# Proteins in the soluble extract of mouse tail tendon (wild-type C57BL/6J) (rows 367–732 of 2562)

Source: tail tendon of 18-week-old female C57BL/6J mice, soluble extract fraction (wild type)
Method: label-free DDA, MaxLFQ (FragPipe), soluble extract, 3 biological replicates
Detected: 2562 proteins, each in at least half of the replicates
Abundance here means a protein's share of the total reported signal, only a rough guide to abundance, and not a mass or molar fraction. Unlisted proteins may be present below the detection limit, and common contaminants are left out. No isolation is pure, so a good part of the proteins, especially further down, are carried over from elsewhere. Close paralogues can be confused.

Lmnb1: 360 ppm, usual location: nucleus; Lrrc59: 360 ppm, usual location: microsome membrane and endoplasmic reticulum; Fkbp10: 360 ppm, usual location: endoplasmic reticulum; Cyb5a: 360 ppm, usual location: endoplasmic reticulum and microsome membrane; Phb1: 360 ppm, usual location: mitochondrion and nucleus; Ssr4: 360 ppm, usual location: endoplasmic reticulum; Macroh2a2: 360 ppm, usual location: nucleus and chromosome; Dlat: 360 ppm, usual location: mitochondrion; Ndufv1: 360 ppm, usual location: mitochondrion; Ssc5d: 350 ppm, usual location: secreted and cytoplasm; Arf2: 350 ppm, usual location: Golgi; Serpina3k: 350 ppm; Elob: 350 ppm, usual location: nucleus; Atp5f1c: 350 ppm, usual location: mitochondrion; Atp2a1: 350 ppm, usual location: endoplasmic reticulum and sarcoplasmic reticulum membrane; Flot1: 350 ppm, usual location: cell membrane and endosome; Mtco2: 350 ppm, usual location: mitochondrion; Crbn: 340 ppm, usual location: cytoplasm and nucleus; Psmd11: 340 ppm; Phb2: 340 ppm, usual location: mitochondrion and cytoplasm; Arpc2: 340 ppm, usual location: cytoplasm and cytoskeleton; Srsf4: 340 ppm, detected in 2 of 3, usual location: nucleus; Sec22b: 340 ppm, usual location: endoplasmic reticulum and Golgi; Rpl13a: 340 ppm, usual location: cytoplasm; Hint1: 340 ppm, usual location: cytoplasm and nucleus; Fgb: 340 ppm, usual location: secreted; Septin11: 340 ppm, usual location: cytoplasm and cytoskeleton.
Mfsd10: 340 ppm, usual location: nucleus and cell membrane; Capza2: 340 ppm; Dync1h1: 330 ppm, usual location: cytoplasm and cytoskeleton; Septin7: 330 ppm; Atp1b3: 330 ppm, usual location: apical cell membrane and basolateral cell membrane; Ddx5: 330 ppm, usual location: nucleus and nucleolus; Gna11: 330 ppm, usual location: cell membrane and cytoplasm; Tcp1: 330 ppm, usual location: cytoplasm and cytosol; Rps14: 330 ppm, usual location: cytoplasm and nucleus; Bsg: 330 ppm, usual location: cell membrane and photoreceptor inner segment; Ogdh: 330 ppm, usual location: mitochondrion and nucleus; Copa: 330 ppm, usual location: cytoplasm and Golgi; Ywhag: 330 ppm, usual location: cytoplasm and cytosol; Rpl35a: 330 ppm, usual location: cytoplasm; Myh11: 330 ppm; Arfgef2: 330 ppm, usual location: cytoplasm and membrane; Rpl6: 330 ppm, usual location: cytoplasm and cytosol; Nid1: 320 ppm, usual location: secreted and extracellular space; Tmed2: 320 ppm, usual location: cytoplasmic vesicle membrane and cytoplasmic vesicle; Spcs3: 320 ppm, usual location: endoplasmic reticulum; Mcu: 320 ppm, usual location: mitochondrion; Hadhb: 320 ppm, usual location: mitochondrion and endoplasmic reticulum; Cct4: 320 ppm, usual location: cytoplasm and melanosome; Rpl3: 320 ppm, usual location: nucleus and nucleolus; Flnb: 320 ppm, usual location: cytoplasm and cell cortex; Myh10: 320 ppm, usual location: cell projection and lamellipodium; Ranbp2: 310 ppm, usual location: nucleus and nuclear pore complex.
Clu: 310 ppm, usual location: secreted and nucleus; Snrnp200: 310 ppm, usual location: nucleus; Erp44: 310 ppm, usual location: endoplasmic reticulum; Txndc5: 310 ppm, usual location: endoplasmic reticulum; Tubb4a: 310 ppm, usual location: cytoplasm and cytoskeleton; Rpsa: 310 ppm, usual location: cell membrane and cytoplasm; Cnp: 310 ppm, usual location: membrane and melanosome; Rps12: 310 ppm, usual location: nucleus and nucleolus; Vcl: 310 ppm, usual location: cell membrane and cell junction; Cpxm2: 310 ppm, usual location: secreted; C3: 310 ppm, usual location: secreted and cell surface; Slc25a12: 310 ppm, usual location: mitochondrion; Rpl22: 300 ppm, usual location: cytoplasm; Rpl23a: 300 ppm, usual location: cytoplasm and nucleus; Eci1: 300 ppm, usual location: mitochondrion; Picalm: 300 ppm, usual location: cell membrane and membrane; Psma6: 300 ppm, usual location: cytoplasm and nucleus; Sec11a: 300 ppm, usual location: endoplasmic reticulum; Rps5: 300 ppm, usual location: cytoplasm and nucleus; Npepps: 300 ppm, usual location: cytoplasm and cytosol; Casq1: 300 ppm, usual location: endoplasmic reticulum and sarcoplasmic reticulum; Cox4i1: 300 ppm, usual location: mitochondrion; Slc3a2: 300 ppm, usual location: apical cell membrane and cell membrane; Rpl17: 300 ppm, usual location: cytoplasm; Igkc: 300 ppm; Des: 290 ppm, usual location: cytoplasm and myofibril; Rpl24: 290 ppm, usual location: cytoplasm.
Ywhaq: 290 ppm, usual location: cytoplasm; Sf3a1: 290 ppm, usual location: nucleus; Slc16a1: 290 ppm, usual location: cell membrane and basolateral cell membrane; Immt: 290 ppm, usual location: mitochondrion; Lama4: 290 ppm, usual location: secreted and extracellular space; C4b: 290 ppm, usual location: secreted and cell surface; Rras: 290 ppm, usual location: cell membrane; Tnmd: 290 ppm, usual location: membrane and nucleus; Tfg: 290 ppm; Cspg4: 290 ppm, usual location: cell membrane and apical cell membrane; Fbln2: 280 ppm, usual location: secreted and extracellular space; Arhgap29: 280 ppm; Lamp2: 280 ppm, usual location: lysosome and endosome membrane; Utrn: 280 ppm; Cav2: 280 ppm, usual location: nucleus and cytoplasm; Fth1: 280 ppm, usual location: cytoplasm and cytoplasmic vesicle; Hspa9: 280 ppm, usual location: mitochondrion and nucleus; Olfml3: 280 ppm; Eif3f: 280 ppm, usual location: cytoplasm; Palm: 280 ppm, usual location: cell membrane and cell projection; Ndrg1: 280 ppm, usual location: cytoplasm and cytosol; Dpt: 270 ppm, usual location: secreted and extracellular space; H2-Q10: 270 ppm, usual location: membrane; Itga2: 270 ppm, usual location: membrane; Ppic: 270 ppm, usual location: cytoplasm; Rpl30: 270 ppm, usual location: cytoplasm; Ahsg: 270 ppm, usual location: secreted.
H2ac4: 270 ppm, usual location: nucleus and chromosome; Epb41l2: 270 ppm, usual location: cytoplasm and cytoskeleton; Rps7: 270 ppm, usual location: cytoplasm and cytoskeleton; Rpl5: 270 ppm, usual location: cytoplasm and nucleus; Mapk3: 270 ppm, usual location: cytoplasm and nucleus; Rcn3: 270 ppm, usual location: endoplasmic reticulum; Fech: 270 ppm, usual location: mitochondrion; Arpc1b: 270 ppm, usual location: cytoplasm and cytoskeleton; Surf4: 270 ppm, usual location: endoplasmic reticulum and Golgi; Cd151: 260 ppm, usual location: cell membrane; Sar1a: 260 ppm; Bcap31: 260 ppm, usual location: endoplasmic reticulum; Efemp2: 260 ppm, usual location: secreted and extracellular space; Cyc1: 260 ppm, usual location: mitochondrion; Micu1: 260 ppm, usual location: mitochondrion; Ca3: 260 ppm, usual location: cytoplasm; Pfn1: 260 ppm, usual location: cytoplasm and cytoskeleton; Vamp3: 260 ppm, usual location: early endosome membrane and recycling endosome membrane; Sec13: 260 ppm, usual location: cytoplasmic vesicle and copii-coated vesicle membrane; Coro1c: 260 ppm, usual location: cell membrane and cell projection; Hnrnpu: 260 ppm, usual location: nucleus and chromosome; Scara3: 260 ppm, usual location: endoplasmic reticulum and Golgi; Ran: 260 ppm, usual location: nucleus and cytoplasm; Tmed3: 260 ppm, usual location: endoplasmic reticulum and Golgi; Ndufa13: 260 ppm, usual location: mitochondrion and nucleus; Hdlbp: 260 ppm, usual location: cytoplasm and nucleus; Hnrnph1: 260 ppm, usual location: nucleus and nucleoplasm.
Mtarc2: 260 ppm, usual location: mitochondrion and peroxisome; Lman1: 260 ppm, usual location: endoplasmic reticulum and Golgi; Atp2b1: 250 ppm, usual location: cell membrane and basolateral cell membrane; Hnrnpk: 250 ppm, usual location: cytoplasm and nucleus; Rpl18a: 250 ppm, usual location: cytoplasm; Myh14: 250 ppm; Cndp2: 250 ppm, usual location: cytoplasm; Crispld2: 250 ppm, usual location: secreted; Sdha: 250 ppm, usual location: mitochondrion; Mdh1: 250 ppm, usual location: cytoplasm and cytosol; Dbn1: 250 ppm, usual location: cytoplasm and cell projection; Slc25a11: 250 ppm, usual location: mitochondrion; Arl6ip5: 250 ppm, usual location: endoplasmic reticulum and cell membrane; Ndufb5: 250 ppm, usual location: mitochondrion; Tmed7: 250 ppm; Adh1: 250 ppm, usual location: cytoplasm; Pygb: 250 ppm; Uqcrc1: 250 ppm, usual location: mitochondrion; Rab6a: 250 ppm, usual location: Golgi and cytoplasmic vesicle; Dld: 240 ppm, usual location: mitochondrion and nucleus; Ltbp4: 240 ppm; Capn2: 240 ppm, usual location: cytoplasm and cell membrane; Vapa: 240 ppm, usual location: endoplasmic reticulum and cell membrane; Mapk1: 240 ppm, usual location: cytoplasm and cytoskeleton; Tubb2b: 240 ppm, usual location: cytoplasm and cytoskeleton; Ndufs3: 240 ppm, usual location: mitochondrion; Atp5mf: 240 ppm, usual location: mitochondrion.
Srsf5: 240 ppm, usual location: nucleus; Uchl1: 240 ppm, usual location: cytoplasm and endoplasmic reticulum; Hnrnpf: 240 ppm, usual location: nucleus and nucleoplasm; Prdx3: 240 ppm, usual location: mitochondrion and cytoplasm; Ddx3x: 240 ppm, usual location: cell membrane and nucleus; Adh5: 240 ppm, usual location: cytoplasm; Alg5: 240 ppm, usual location: endoplasmic reticulum; Snd1: 240 ppm, usual location: cytoplasm and nucleus; Gnas: 230 ppm, usual location: cell membrane; Tnnt1: 230 ppm, detected in 2 of 3; Rtcb: 230 ppm, usual location: nucleus and cytoplasm; Capns1: 230 ppm, usual location: cytoplasm and cell membrane; Dsp: 230 ppm, usual location: cell junction and desmosome; Rab18: 230 ppm, usual location: endoplasmic reticulum and Golgi; Gc: 230 ppm, usual location: secreted; Themis3: 230 ppm, detected in 2 of 3; Rpl12: 230 ppm, usual location: cytoplasm; Arpc4: 230 ppm, usual location: cytoplasm and cytoskeleton; Acadl: 230 ppm; Gstp1: 230 ppm, usual location: cytoplasm and mitochondrion; Ass1: 230 ppm, usual location: cytoplasm and cytosol; Igkv5-39: 230 ppm; Cirbp: 230 ppm, usual location: nucleus and nucleoplasm; Sec23a: 230 ppm, usual location: cytoplasmic vesicle and copii-coated vesicle membrane; Ap3b1: 230 ppm, usual location: cytoplasmic vesicle and clathrin-coated vesicle membrane; Arl1: 230 ppm, usual location: Golgi and membrane; Ap2m1: 230 ppm, usual location: cell membrane and membrane.
Hsd17b11: 230 ppm, usual location: endoplasmic reticulum and lipid droplet; Rap1a: 220 ppm, usual location: cell membrane and cell junction; Copg1: 220 ppm, usual location: cytoplasm and cytosol; Psma3: 220 ppm, usual location: cytoplasm and nucleus; Emd: 220 ppm, usual location: nucleus; Esyt1: 220 ppm, usual location: endoplasmic reticulum and cell membrane; Rpl15: 220 ppm, usual location: cytoplasm; Atp5mk: 220 ppm, usual location: mitochondrion; Apoh: 220 ppm, usual location: secreted; Rpl4: 220 ppm, usual location: cytoplasm; Rps10: 220 ppm, usual location: cytoplasm and nucleus; Actr1a: 220 ppm, usual location: cytoplasm and cytoskeleton; Mlec: 220 ppm, usual location: endoplasmic reticulum; Dlst: 220 ppm, usual location: mitochondrion and nucleus; H2ac20: 220 ppm, usual location: nucleus and chromosome; Cs: 220 ppm, usual location: mitochondrion; Etfa: 220 ppm, usual location: mitochondrion; Fscn1: 220 ppm, usual location: cytoplasm and cytosol; Snx2: 220 ppm, usual location: early endosome membrane and cell projection; Adk: 220 ppm, usual location: nucleus and cytoplasm; Esd: 220 ppm, usual location: cytoplasm and cytoplasmic vesicle; Mvp: 220 ppm, usual location: cytoplasm and nucleus; Psma7: 220 ppm, usual location: cytoplasm and nucleus; Add3: 220 ppm; Plgrkt: 220 ppm, usual location: cell membrane; Capzb: 220 ppm; H1-5: 210 ppm, usual location: nucleus and chromosome.
Dynll1: 210 ppm, usual location: cytoplasm and cytoskeleton; Tpi1: 210 ppm, usual location: cytoplasm; Abhd14b: 210 ppm; Ap1m1: 210 ppm, usual location: Golgi and cytoplasmic vesicle; Slc25a24: 210 ppm, usual location: mitochondrion; Pdhb: 210 ppm, usual location: mitochondrion; Plpp3: 210 ppm, usual location: cell membrane and basolateral cell membrane; Myof: 210 ppm, usual location: cell membrane and nucleus; Vit: 210 ppm, usual location: secreted and extracellular space; Dag1: 210 ppm, usual location: secreted and extracellular space; Fam177a1: 210 ppm; Gnb1: 210 ppm; Nap1l4: 210 ppm, usual location: nucleus and cytoplasm; Copb2: 210 ppm, usual location: cytoplasm and cytosol; Ndufa4: 210 ppm, usual location: mitochondrion; Rps17: 210 ppm, usual location: cytoplasm and nucleus; Lims1: 210 ppm, usual location: cell junction and focal adhesion; Ecm1: 200 ppm, usual location: secreted and extracellular space; Prdx2: 200 ppm, usual location: cytoplasm; Sdhb: 200 ppm, usual location: mitochondrion; Kif5b: 200 ppm, usual location: cytoplasm and cytoskeleton; Itga5: 200 ppm, usual location: cell membrane and cell junction; Actr2: 200 ppm, usual location: cytoplasm and cytoskeleton; Mrc2: 200 ppm, usual location: membrane; Tor1aip1: 200 ppm, usual location: nucleus; Hnrnpc: 200 ppm, usual location: nucleus; Pcbp1: 200 ppm, usual location: nucleus and cytoplasm.
Tm9sf2: 200 ppm, usual location: endosome membrane and Golgi; Pepd: 200 ppm; Sfpq: 200 ppm, usual location: nucleus and cytoplasm; Akap9: 200 ppm, usual location: Golgi and cytoplasm; Rap2c: 200 ppm, usual location: cytoplasm and recycling endosome membrane; Sypl1: 200 ppm, usual location: cytoplasmic vesicle membrane and melanosome; Rpl28: 200 ppm, usual location: cytoplasm; Ndufa4l2: 200 ppm; Sh3gl1: 200 ppm, usual location: cytoplasm and early endosome membrane; Mag: 200 ppm, usual location: cell membrane and membrane raft; Kras: 200 ppm, usual location: cell membrane and endomembrane system; Ap2b1: 200 ppm, usual location: cell membrane and membrane; Cfi: 200 ppm, detected in 2 of 3, usual location: secreted and extracellular space; Ecm2: 200 ppm, usual location: secreted and extracellular space; Psmb6: 190 ppm, usual location: cytoplasm and nucleus; Tpm4: 190 ppm, usual location: cytoplasm and cytoskeleton; Psmb5: 190 ppm, usual location: cytoplasm and nucleus; Ddah2: 190 ppm, usual location: cytoplasm and mitochondrion; Sdhc: 190 ppm, detected in 2 of 3, usual location: mitochondrion; Cherp: 190 ppm, detected in 2 of 3, usual location: cytoplasm and perinuclear region; Nfia: 190 ppm, usual location: nucleus; Flot2: 190 ppm, usual location: cell membrane and membrane; Ncln: 190 ppm, usual location: endoplasmic reticulum; Chchd3: 190 ppm, usual location: mitochondrion and cytoplasm; Calu: 190 ppm, usual location: endoplasmic reticulum and Golgi; Synm: 190 ppm, usual location: cytoplasm and cytoskeleton; Dnm1: 190 ppm, usual location: cell membrane and membrane.
Eef1d: 190 ppm; Csrp1: 190 ppm, usual location: nucleus; Rps23: 190 ppm, usual location: cytoplasm and cytosol; Endod1: 190 ppm, usual location: secreted; Tufm: 190 ppm, usual location: mitochondrion; Gna13: 190 ppm, usual location: membrane and melanosome; Spcs2: 180 ppm, usual location: endoplasmic reticulum; Sec31a: 180 ppm, usual location: cytoplasm and cytoplasmic vesicle; Yme1l1: 180 ppm, detected in 2 of 3, usual location: mitochondrion; Add1: 180 ppm, usual location: cytoplasm and cytoskeleton; Rps15: 180 ppm, usual location: cytoplasm; Serpina1e: 180 ppm, detected in 2 of 3, usual location: secreted; Hspb1: 180 ppm, usual location: cytoplasm and nucleus; Ppp3ca: 180 ppm, usual location: cytoplasm and cell membrane; Angptl2: 180 ppm, usual location: secreted; Pdia6: 180 ppm; Spcs1: 180 ppm; L1cam: 180 ppm; Nptn: 180 ppm, usual location: cell membrane and postsynaptic density; Hsd17b12: 180 ppm, usual location: endoplasmic reticulum; Ftl1: 180 ppm, usual location: cytoplasm and cytoplasmic vesicle; Wdr1: 180 ppm, usual location: cytoplasm and cytoskeleton; Sntb2: 180 ppm, usual location: membrane and cytoplasmic vesicle; Gpx1: 180 ppm, usual location: cytoplasm and mitochondrion; Cap1: 180 ppm, usual location: cell membrane; Pdcd6: 180 ppm, usual location: endoplasmic reticulum and cytoplasmic vesicle; Uqcr10: 180 ppm, usual location: mitochondrion.
Cox5a: 180 ppm, usual location: mitochondrion; Vdac3: 180 ppm, usual location: mitochondrion and membrane; Arcn1: 180 ppm, usual location: cytoplasm and Golgi; Rbmxl1: 180 ppm, usual location: nucleus; A1bg: 180 ppm, usual location: secreted; Uap1l1: 180 ppm; Vapb: 180 ppm, usual location: endoplasmic reticulum; Hnrnpab: 180 ppm, usual location: nucleus and cytoplasm; Pgam1: 180 ppm; Tln2: 180 ppm; Rhoa: 170 ppm, usual location: cell membrane and cytoplasm; Cisd1: 170 ppm, usual location: mitochondrion; Gatd3: 170 ppm, usual location: mitochondrion; Taok3: 170 ppm, usual location: cytoplasm and cell membrane; Serpind1: 170 ppm; Map1b: 170 ppm, usual location: cytoplasm and cytoskeleton; Nipsnap2: 170 ppm, usual location: mitochondrion and cytoplasm; Aldh18a1: 170 ppm, usual location: mitochondrion; Dars1: 170 ppm, usual location: cytoplasm; Prkacb: 170 ppm, usual location: cytoplasm and cell membrane; Ncl: 170 ppm, usual location: nucleus and nucleolus; Sspn: 170 ppm, usual location: cell membrane and sarcolemma; Srsf2: 170 ppm, usual location: nucleus and nucleoplasm; Mprip: 170 ppm; Uggt1: 170 ppm, usual location: endoplasmic reticulum; Enpp1: 170 ppm, usual location: cell membrane and basolateral cell membrane; Myo1d: 170 ppm, usual location: cytoplasm and perikaryon.
Cand1: 170 ppm, usual location: cytoplasm and nucleus; Uba1: 170 ppm, usual location: cytoplasm and mitochondrion; Gstm1: 170 ppm, usual location: cytoplasm; Nceh1: 170 ppm, usual location: cell membrane and microsome; Ap2a1: 170 ppm, usual location: cell membrane and membrane; Paics: 170 ppm; Psmc5: 170 ppm, usual location: cytoplasm and nucleus; Ces1c: 170 ppm, usual location: endoplasmic reticulum; Hpx: 170 ppm, usual location: secreted; Mpc2: 170 ppm, usual location: mitochondrion; Thbs1: 160 ppm; Fkbp11: 160 ppm, usual location: membrane; Niban1: 160 ppm, usual location: cytoplasm and membrane; Acot9: 160 ppm, usual location: mitochondrion; Etfb: 160 ppm, usual location: mitochondrion; Rpl10: 160 ppm, usual location: cytoplasm; Rplp2: 160 ppm; Mybpc1: 160 ppm; Uqcrfs1: 160 ppm, usual location: mitochondrion; Pfkm: 160 ppm, usual location: cytoplasm and cell projection; Twf1: 160 ppm, usual location: cytoplasm and cytoskeleton; Psmb1: 160 ppm, usual location: cytoplasm and nucleus; Tmx1: 160 ppm, usual location: endoplasmic reticulum and mitochondrion; Aars1: 160 ppm, usual location: cytoplasm and nucleus; Suclg1: 160 ppm, usual location: mitochondrion; Postn: 160 ppm, usual location: Golgi and secreted; Lama2: 160 ppm, usual location: secreted and extracellular space.
Pitpna: 160 ppm, usual location: cytoplasm and nucleus; Ighg2c: 160 ppm; Slc25a1: 160 ppm, usual location: mitochondrion; Arhgap19: 160 ppm, detected in 2 of 3; Cltb: 160 ppm, usual location: cytoplasmic vesicle membrane and membrane; Mtch2: 160 ppm, usual location: mitochondrion; Arpc5: 160 ppm, usual location: cytoplasm and cytoskeleton; Pafah1b1: 160 ppm, usual location: cytoplasm and cytoskeleton; Tmt1a: 160 ppm; Dctn1: 160 ppm, usual location: cytoplasm and cytoskeleton; Septin8: 160 ppm, usual location: cytoplasm and cytoskeleton; Sod1: 160 ppm, usual location: cytoplasm and nucleus; Psmd5: 160 ppm; Ybx3: 160 ppm, usual location: cytoplasm and nucleus; Hspa1b: 160 ppm, usual location: cytoplasm and cytoskeleton.